MADD MAP kinase-activating death domain protein, Sus scrofa [A0A287B9E9]

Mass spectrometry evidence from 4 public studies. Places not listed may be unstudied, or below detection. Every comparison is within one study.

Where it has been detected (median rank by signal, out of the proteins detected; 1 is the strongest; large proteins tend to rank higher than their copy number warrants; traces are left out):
- cerebral cortex — #840 of 4600 (1 study)
- caudate nucleus — #990 of 5100 (1 study)
- pituitary gland — #1800 of 6400 (1 study)
- anterior pituitary cells — #4000 of 6400 (1 study)
- pancreatic ductal organoids — #4900 of 8300 (1 study)